Night versus afternoon polar metabolites (HILIC negative mode) in surface plankton of the North Pacific Subtropical Gyre

Seawater from 15 m depth in the open North Pacific Subtropical Gyre was filtered every four hours over eight days to capture the particulate microbial community, dominated by cyanobacteria, small eukaryotic algae and heterotrophic bacteria. Samples collected at 02:00 are compared with those collected at 14:00. The study links the daily swings of the disaccharide trehalose to the nitrogen-fixing cyanobacterium Crocosphaera, which stores carbohydrate in daylight and spends it at night to power nitrogen fixation.

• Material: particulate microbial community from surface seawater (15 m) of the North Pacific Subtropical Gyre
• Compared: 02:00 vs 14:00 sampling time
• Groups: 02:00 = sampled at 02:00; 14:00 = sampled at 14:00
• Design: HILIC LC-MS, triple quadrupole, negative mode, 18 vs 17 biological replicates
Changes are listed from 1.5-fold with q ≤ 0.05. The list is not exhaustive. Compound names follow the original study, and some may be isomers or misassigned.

Of 21 compounds compared, none was higher and 6 lower in “02:00” than in “14:00”.

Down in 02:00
Trehalose: 8.9-fold, 18/18 agree; Gluconic acid: 2.8-fold, 17/18 agree; AMP: 2.2-fold, 16/18 agree; UDP-glucosamine: 2-fold, 16/18 agree; Isethionic acid: 1.7-fold, 17/18 agree; 2,3-Dihydroxypropane-1-sulfonate: 1.6-fold, 15/18 agree.

Trehalose shows by far the largest night-time decrease, consistent with daytime carbohydrate storage being used up overnight. Two sulfonates, isethionate and 2,3-dihydroxypropane-1-sulfonate (DHPS), are also lower at night; phytoplankton make both, and heterotrophic bacteria consume them. Because the samples are whole communities, shifts can reflect changes in which organisms are present as well as changes in their metabolism.